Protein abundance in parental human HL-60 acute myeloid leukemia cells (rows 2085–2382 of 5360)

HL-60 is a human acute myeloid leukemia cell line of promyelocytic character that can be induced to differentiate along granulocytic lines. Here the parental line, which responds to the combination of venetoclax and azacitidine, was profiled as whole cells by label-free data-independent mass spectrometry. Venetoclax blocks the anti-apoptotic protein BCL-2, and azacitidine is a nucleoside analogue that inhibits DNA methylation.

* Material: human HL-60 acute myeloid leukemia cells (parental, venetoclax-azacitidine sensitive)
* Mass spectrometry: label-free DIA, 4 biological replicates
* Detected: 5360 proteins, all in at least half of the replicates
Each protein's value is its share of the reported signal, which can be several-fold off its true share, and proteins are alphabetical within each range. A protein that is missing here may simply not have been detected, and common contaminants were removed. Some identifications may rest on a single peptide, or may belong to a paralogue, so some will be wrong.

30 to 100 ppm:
Gene name,Accession,Description
AARS1,P49588,"Alanine--tRNA ligase, cytoplasmic"
ABRAXAS2,Q15018,BRISC complex subunit Abraxas 2
ACOT8,O14734,Acyl-coenzyme A thioesterase 8
ADI1,Q9BV57,Acireductone dioxygenase
ANKHD1,Q8IWZ3,Ankyrin repeat and KH domain-containing protein 1
APMAP,Q9HDC9,Adipocyte plasma membrane-associated protein
APOOL,Q6UXV4,MICOS complex subunit MIC27
ARAF,P10398,Serine/threonine-protein kinase A-Raf
ARIH1,Q9Y4X5,E3 ubiquitin-protein ligase ARIH1
ATAD1,Q8NBU5,Outer mitochondrial transmembrane helix translocase
ATP5MJ,P56378,"ATP synthase F(0) complex subunit j, mitochondrial"
ATP6V0A1,Q93050,V-type proton ATPase 116 kDa subunit a 1
AVL9,Q8NBF6,Late secretory pathway protein AVL9 homolog
BICD2,Q8TD16,Protein bicaudal D homolog 2
BRD4,O60885,Bromodomain-containing protein 4
C11orf68,Q9H3H3,UPF0696 protein C11orf68
C12orf57,Q99622,Protein C10
C1orf122,Q6ZSJ8,Uncharacterized protein C1orf122
C8orf33,Q9H7E9,UPF0488 protein C8orf33
CACTIN,Q8WUQ7,Splicing factor Cactin
CARMIL2,Q6F5E8,"Capping protein, Arp2/3 and myosin-I linker protein 2"
CBLL1,Q75N03,E3 ubiquitin-protein ligase Hakai
CBS,P35520,Cystathionine beta-synthase
CCDC51,Q96ER9,Mitochondrial potassium channel
CD151,P48509,CD151 antigen
CERS2,Q96G23,Ceramide synthase 2
CHTOP,Q9Y3Y2,Chromatin target of PRMT1 protein
CIRBP,Q14011,Cold-inducible RNA-binding protein
CLIC4,Q9Y696,Chloride intracellular channel protein 4
CMC1,Q7Z7K0,COX assembly mitochondrial protein homolog
CNOT11,Q9UKZ1,CCR4-NOT transcription complex subunit 11
COA3,Q9Y2R0,"Cytochrome c oxidase assembly factor 3 homolog, mitochondrial"
COA4,Q9NYJ1,"Cytochrome c oxidase assembly factor 4 homolog, mitochondrial"
COG2,Q14746,Conserved oligomeric Golgi complex subunit 2
COMMD2,Q86X83,COMM domain-containing protein 2
COMMD6,Q7Z4G1,COMM domain-containing protein 6
COPG2,Q9UBF2,Coatomer subunit gamma-2
CTCF,P49711,Transcriptional repressor CTCF
CUL2,Q13617,Cullin-2
CUL3,Q13618,Cullin-3
CYB5B,O43169,Cytochrome b5 type B
DHX33,Q9H6R0,ATP-dependent RNA helicase DHX33
DIABLO,Q9NR28,Diablo IAP-binding mitochondrial protein
DYNLL2,Q96FJ2,"Dynein light chain 2, cytoplasmic"
E2F4,Q16254,Transcription factor E2F4
EPS15,P42566,Epidermal growth factor receptor substrate 15
ERCC6L,Q2NKX8,DNA excision repair protein ERCC-6-like
ERI3,O43414,ERI1 exoribonuclease 3
ERLIN2,O94905,Erlin-2
ERMP1,Q7Z2K6,Endoplasmic reticulum metallopeptidase 1
EXOC5,O00471,Exocyst complex component 5
FBXL12,Q9NXK8,F-box/LRR-repeat protein 12
GALK2,Q01415,N-acetylgalactosamine kinase
GALNT2,Q10471,Polypeptide N-acetylgalactosaminyltransferase 2
GEMIN6,Q8WXD5,Gem-associated protein 6
GLRX,P35754,Glutaredoxin-1
GNG5,P63218,Guanine nucleotide-binding protein G(I)/G(S)/G(O) subunit gamma-5
GPHN,Q9NQX3,Gephyrin
GPX4,P36969,Phospholipid hydroperoxide glutathione peroxidase GPX4
GSE1,Q14687,Genetic suppressor element 1
GSN,P06396,Gelsolin
GTF2E1,P29083,General transcription factor IIE subunit 1
HECTD1,Q9ULT8,E3 ubiquitin-protein ligase HECTD1
HNRNPDL,O14979,Heterogeneous nuclear ribonucleoprotein D-like
HSPBP1,Q9NZL4,Hsp70-binding protein 1
HYPK,Q9NX55,Huntingtin-interacting protein K
IBA57,Q5T440,"Iron-sulfur cluster assembly factor IBA57, mitochondrial"
IDI1,Q13907,Isopentenyl-diphosphate Delta-isomerase 1
INTS14,Q96SY0,Integrator complex subunit 14
INTS2,Q9H0H0,Integrator complex subunit 2
IPO8,O15397,Importin-8
IRAG2,Q12912,"Inositol 1,4,5-triphosphate receptor associated 2"
LAGE3,Q14657,EKC/KEOPS complex subunit LAGE3
LAMTOR5,O43504,Ragulator complex protein LAMTOR5
LENG1,Q96BZ8,Leukocyte receptor cluster member 1
LSM1,O15116,U6 snRNA-associated Sm-like protein LSm1
MAP2K1,Q02750,Dual specificity mitogen-activated protein kinase kinase 1
MDH1,P40925,"Malate dehydrogenase, cytoplasmic"
MEAF6,Q9HAF1,Chromatin modification-related protein MEAF6
MED14,O60244,Mediator of RNA polymerase II transcription subunit 14
MND1,Q9BWT6,Meiotic nuclear division protein 1 homolog
MPDU1,O75352,Mannose-P-dolichol utilization defect 1 protein
MRFAP1,Q9Y605,MORF4 family-associated protein 1
MRI1,Q9BV20,Methylthioribose-1-phosphate isomerase
MRPL22,Q9NWU5,Large ribosomal subunit protein uL22m
MRPL27,Q9P0M9,Large ribosomal subunit protein bL27m
MRPL50,Q8N5N7,Large ribosomal subunit protein mL50
MRPL55,Q7Z7F7,Large ribosomal subunit protein mL55
MRPS33,Q9Y291,Small ribosomal subunit protein mS33
MTAP,Q13126,S-methyl-5'-thioadenosine phosphorylase
MTIF2,P46199,"Translation initiation factor IF-2, mitochondrial"
MYC,P01106,Myc proto-oncogene protein
MYL1/MYL3,P05976,"Myosin light chain 1/3, skeletal muscle isoform"
NCK2,O43639,Cytoplasmic protein NCK2
NUP107,P57740,Nuclear pore complex protein Nup107
NUP54,Q7Z3B4,Nucleoporin p54
OARD1,Q9Y530,ADP-ribose glycohydrolase OARD1
OGT,O15294,UDP-N-acetylglucosamine--peptide N-acetylglucosaminyltransferase 110 kDa subunit
ORC2,Q13416,Origin recognition complex subunit 2
ORC5,O43913,Origin recognition complex subunit 5
OSBPL9,Q96SU4,Oxysterol-binding protein-related protein 9
PAFAH1B1,P43034,Platelet-activating factor acetylhydrolase IB subunit beta
PAICS,P22234,Bifunctional phosphoribosylaminoimidazole carboxylase/phosphoribosylaminoimidazole succinocarboxamide synthetase
PCBD1,P61457,Pterin-4-alpha-carbinolamine dehydratase
PCIF1,Q9H4Z3,mRNA (2'-O-methyladenosine-N(6)-)-methyltransferase
PEF1,Q9UBV8,Peflin
PID1,Q7Z2X4,"PTB-containing, cubilin and LRP1-interacting protein"
POGK,Q9P215,Pogo transposable element with KRAB domain
POGLUT2,Q6UW63,Protein O-glucosyltransferase 2
POLR2D,O15514,DNA-directed RNA polymerase II subunit RPB4
POTEI,P0CG38,POTE ankyrin domain family member I
PPP1R8,Q12972,Nuclear inhibitor of protein phosphatase 1
PPP6R3,Q5H9R7,Serine/threonine-protein phosphatase 6 regulatory subunit 3
PRPF40A,O75400,Pre-mRNA-processing factor 40 homolog A
PSMD13,Q9UNM6,26S proteasome non-ATPase regulatory subunit 13
PSPC1,Q8WXF1,Paraspeckle component 1
PTGR3,Q8N4Q0,Prostaglandin reductase 3
PURA,Q00577,Transcriptional activator protein Pur-alpha
QSOX2,Q6ZRP7,Sulfhydryl oxidase 2
RAB5A,P20339,Ras-related protein Rab-5A
RABGGTB,P53611,Geranylgeranyl transferase type-2 subunit beta
RALA,P11233,Ras-related protein Ral-A
RBM19,Q9Y4C8,Probable RNA-binding protein 19
RNF213,Q63HN8,E3 ubiquitin-protein ligase RNF213
RPF2,Q9H7B2,Ribosome production factor 2 homolog
RPL26,P61254,Large ribosomal subunit protein uL24
RPS19BP1,Q86WX3,Active regulator of SIRT1
SAP18,O00422,Histone deacetylase complex subunit SAP18
SCYL2,Q6P3W7,SCY1-like protein 2
SETD2,Q9BYW2,Histone-lysine N-methyltransferase SETD2
SHOC2,Q9UQ13,Leucine-rich repeat protein SHOC-2
SIPA1,Q96FS4,Signal-induced proliferation-associated protein 1
SKAP2,O75563,Src kinase-associated phosphoprotein 2
SLC27A6,Q9Y2P4,Long-chain fatty acid transport protein 6
SLC35A4,L0R6Q1,SLC35A4 upstream open reading frame protein
SMC5,Q8IY18,Structural maintenance of chromosomes protein 5
SMG9,Q9H0W8,Nonsense-mediated mRNA decay factor SMG9
SNRNP27,Q8WVK2,U4/U6.U5 small nuclear ribonucleoprotein 27 kDa protein
SPAG7,O75391,Sperm-associated antigen 7
SPCS1,Q9Y6A9,Signal peptidase complex subunit 1
SRP19,P09132,Signal recognition particle 19 kDa protein
STMN1,P16949,Stathmin
STXBP5,Q5T5C0,Syntaxin-binding protein 5
SZRD1,Q7Z422,SUZ RNA-binding domain-containing
TAX1BP1,Q86VP1,Tax1-binding protein 1
TBK1,Q9UHD2,Serine/threonine-protein kinase TBK1
TBRG4,Q969Z0,FAST kinase domain-containing protein 4
TCF20,Q9UGU0,Transcription factor 20
TFB1M,Q8WVM0,"Dimethyladenosine transferase 1, mitochondrial"
THEM4,Q5T1C6,Acyl-coenzyme A thioesterase THEM4
TIMM21,Q9BVV7,Mitochondrial import inner membrane translocase subunit Tim21
TMEM165,Q9HC07,Putative divalent cation/proton antiporter TMEM165
TMEM97,Q5BJF2,Sigma intracellular receptor 2
TRAPPC1,Q9Y5R8,Trafficking protein particle complex subunit 1
TRAPPC2L,Q9UL33,Trafficking protein particle complex subunit 2-like protein
TRAPPC4,Q9Y296,Trafficking protein particle complex subunit 4
TSSC4,Q9Y5U2,U5 small nuclear ribonucleoprotein TSSC4
TUBGCP4,Q9UGJ1,Gamma-tubulin complex component 4
UBQLN2,Q9UHD9,Ubiquilin-2
UQCC2,Q9BRT2,Ubiquinol-cytochrome c reductase complex assembly factor 2
VMA12,Q8N511,Vacuolar ATPase assembly protein VMA12
WARS1,P23381,"Tryptophan--tRNA ligase, cytoplasmic"
WASF2,Q9Y6W5,Actin-binding protein WASF2
WDR6,Q9NNW5,tRNA (34-2'-O)-methyltransferase regulator WDR6
YIPF3,Q9GZM5,Protein YIPF3
ZC3H18,Q86VM9,Zinc finger CCCH domain-containing protein 18
ZNF24,P17028,Zinc finger protein 24
ZNF830,Q96NB3,Zinc finger protein 830

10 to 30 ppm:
Gene name,Accession,Name
ACTR1B,P42025,Beta-centractin
ADO,Q96SZ5,2-aminoethanethiol dioxygenase
AGK,Q53H12,"Acylglycerol kinase, mitochondrial"
ALCAM,Q13740,CD166 antigen
ALDH9A1,P49189,4-trimethylaminobutyraldehyde dehydrogenase
ARFGAP2,Q8N6H7,ADP-ribosylation factor GTPase-activating protein 2
ARID1B,Q8NFD5,AT-rich interactive domain-containing protein 1B
ARL1,P40616,ADP-ribosylation factor-like protein 1
ASPSCR1,Q9BZE9,Tether containing UBX domain for GLUT4
ATM,Q13315,Serine-protein kinase ATM
ATP2B1,P20020,Plasma membrane calcium-transporting ATPase 1
ATP6V1H,Q9UI12,V-type proton ATPase subunit H
AURKA,O14965,Aurora kinase A
BCL2L13,Q9BXK5,Bcl-2-like protein 13
BOP1,Q14137,Ribosome biogenesis protein BOP1
CDK5,Q00535,Cyclin-dependent kinase 5
CDK7,P50613,Cyclin-dependent kinase 7
CENPV,Q7Z7K6,Centromere protein V
CEP170,Q5SW79,Centrosomal protein of 170 kDa
CHD1,O14646,Chromodomain-helicase-DNA-binding protein 1
CIB1,Q99828,Calcium and integrin-binding protein 1
CLCN7,P51798,H(+)/Cl(-) exchange transporter 7
CLP1,Q92989,Polyribonucleotide 5'-hydroxyl-kinase Clp1
COG1,Q8WTW3,Conserved oligomeric Golgi complex subunit 1
COPS7A,Q9UBW8,COP9 signalosome complex subunit 7a
CPD,O75976,Carboxypeptidase D
CREG1,O75629,Protein CREG1
CTPS2,Q9NRF8,CTP synthase 2
CXorf38,Q8TB03,Uncharacterized protein CXorf38
DLST,P36957,"Dihydrolipoyllysine-residue succinyltransferase component of 2-oxoglutarate dehydrogenase complex, mitochondrial"
DUS1L,Q6P1R4,tRNA-dihydrouridine(16/17) synthase [NAD(P)(+)]-like
ELL,P55199,RNA polymerase II elongation factor ELL
ELOC,Q15369,Elongin-C
EMC7,Q9NPA0,Endoplasmic reticulum membrane protein complex subunit 7
ENOPH1,Q9UHY7,Enolase-phosphatase E1
EXOC8,Q8IYI6,Exocyst complex component 8
EXOSC3,Q9NQT5,Exosome complex component RRP40
EXOSC9,Q06265,Exosome complex component RRP45
GATB,O75879,"Glutamyl-tRNA(Gln) amidotransferase subunit B, mitochondrial"
GCSH,P23434,"Glycine cleavage system H protein, mitochondrial"
GOLGA3,Q08378,Golgin subfamily A member 3
GPT2,Q8TD30,Alanine aminotransferase 2
GRIPAP1,Q4V328,GRIP1-associated protein 1
HDDC2,Q7Z4H3,5'-deoxynucleotidase HDDC2
HPF1,Q9NWY4,Histone PARylation factor 1
IGSF8,Q969P0,Immunoglobulin superfamily member 8
INTS5,Q6P9B9,Integrator complex subunit 5
IQGAP2,Q13576,Ras GTPase-activating-like protein IQGAP2
ISOC1,Q96CN7,Isochorismatase domain-containing protein 1
JUNB,P17275,Transcription factor JunB
KATNA1,O75449,Katanin p60 ATPase-containing subunit A1
KCNAB2,Q13303,Voltage-gated potassium channel subunit beta-2
KIFBP,Q96EK5,KIF-binding protein
KMT2A,Q03164,Histone-lysine N-methyltransferase 2A
KNOP1,Q1ED39,Lysine-rich nucleolar protein 1
LAMTOR3,Q9UHA4,Ragulator complex protein LAMTOR3
MAGED2,Q9UNF1,Melanoma-associated antigen D2
MAP3K20,Q9NYL2,Mitogen-activated protein kinase kinase kinase 20
MAP4,P27816,Microtubule-associated protein 4
MIEF1,L0R8F8,Mitochondrial ribosome and complex I assembly factor AltMIEF1
MIS18A,Q9NYP9,Protein Mis18-alpha
MPC2,O95563,Mitochondrial pyruvate carrier 2
MRM3,Q9HC36,"rRNA methyltransferase 3, mitochondrial"
MRPL54,Q6P161,Large ribosomal subunit protein mL54
MRPS12,O15235,Small ribosomal subunit protein uS12m
MTFP1,Q9UDX5,Mitochondrial fission process protein 1
NBN,O60934,Nibrin
NDUFS4,O43181,"NADH dehydrogenase [ubiquinone] iron-sulfur protein 4, mitochondrial"
NMT1,P30419,Glycylpeptide N-tetradecanoyltransferase 1
NONO,Q15233,Non-POU domain-containing octamer-binding protein
NUP35,Q8NFH5,Nucleoporin NUP35
PDIA5,Q14554,Protein disulfide-isomerase A5
PDRG1,Q9NUG6,p53 and DNA damage-regulated protein 1
PHF10,Q8WUB8,PHD finger protein 10
PLCG2,P16885,"1-phosphatidylinositol 4,5-bisphosphate phosphodiesterase gamma-2"
POLDIP3,Q9BY77,Polymerase delta-interacting protein 3
POLR2K,P53803,"DNA-directed RNA polymerases I, II, and III subunit RPABC4"
PPM1A,P35813,Protein phosphatase 1A
PPP1CA,P62136,Serine/threonine-protein phosphatase PP1-alpha catalytic subunit
PPP1R9B,Q96SB3,Neurabin-2
PRPF31,Q8WWY3,U4/U6 small nuclear ribonucleoprotein Prp31
PSMB8,P28062,Proteasome subunit beta type-8
PSMD12,O00232,26S proteasome non-ATPase regulatory subunit 12
PURB,Q96QR8,Transcriptional regulator protein Pur-beta
RAD18,Q9NS91,E3 ubiquitin-protein ligase RAD18
RBM28,Q9NW13,RNA-binding protein 28
RBM33,Q96EV2,RNA-binding protein 33
REL,Q04864,Proto-oncogene c-Rel
RFC2,P35250,Replication factor C subunit 2
SBNO1,A3KN83,Protein strawberry notch homolog 1
SDF2L1,Q9HCN8,Stromal cell-derived factor 2-like protein 1
SEC11C,Q9BY50,Signal peptidase complex catalytic subunit SEC11C
SEL1L,Q9UBV2,Protein sel-1 homolog 1
SELENOF,O60613,Selenoprotein F
SLC1A4,P43007,Neutral amino acid transporter A
SLC5A6,Q9Y289,Sodium-dependent multivitamin transporter
SLU7,O95391,Pre-mRNA-splicing factor SLU7
SORL1,Q92673,Sortilin-related receptor
SPC25,Q9HBM1,Kinetochore protein Spc25
SPG21,Q9NZD8,Maspardin
STAMBP,O95630,STAM-binding protein
STARD7,Q9NQZ5,"StAR-related lipid transfer protein 7, mitochondrial"
STAT1,P42224,Signal transducer and activator of transcription 1-alpha/beta
STUB1,Q9UNE7,E3 ubiquitin-protein ligase CHIP
SUV39H1,O43463,Histone-lysine N-methyltransferase SUV39H1
TARBP2,Q15633,RISC-loading complex subunit TARBP2
TBC1D9B,Q66K14,TBC1 domain family member 9B
TBCD,Q9BTW9,Tubulin-specific chaperone D
TERF2,Q15554,Telomeric repeat-binding factor 2
TGFBI,Q15582,Transforming growth factor-beta-induced protein ig-h3
TIMM23,O14925,Mitochondrial import inner membrane translocase subunit Tim23
TM7SF3,Q9NS93,Transmembrane 7 superfamily member 3
TOX4,O94842,TOX high mobility group box family member 4
TRIM72,Q6ZMU5,Tripartite motif-containing protein 72
TSPAN3,O60637,Tetraspanin-3
TTC9C,Q8N5M4,Tetratricopeptide repeat protein 9C
TTI1,O43156,TELO2-interacting protein 1 homolog
TUBB1,Q9H4B7,Tubulin beta-1 chain
TUBG1,P23258,Tubulin gamma-1 chain
TUBGCP2,Q9BSJ2,Gamma-tubulin complex component 2
TXNDC5,Q8NBS9,Thioredoxin domain-containing protein 5
TXNIP,Q9H3M7,Thioredoxin-interacting protein
VDAC2,P45880,Non-selective voltage-gated ion channel VDAC2
VKORC1,Q9BQB6,Vitamin K epoxide reductase complex subunit 1
VPS28,Q9UK41,Vacuolar protein sorting-associated protein 28 homolog
WRNIP1,Q96S55,ATPase WRNIP1
YBX3,P16989,Y-box-binding protein 3
YKT6,O15498,Synaptobrevin homolog YKT6
ZNF280C,Q8ND82,Zinc finger protein 280C
ZNF512,Q96ME7,Zinc finger protein 512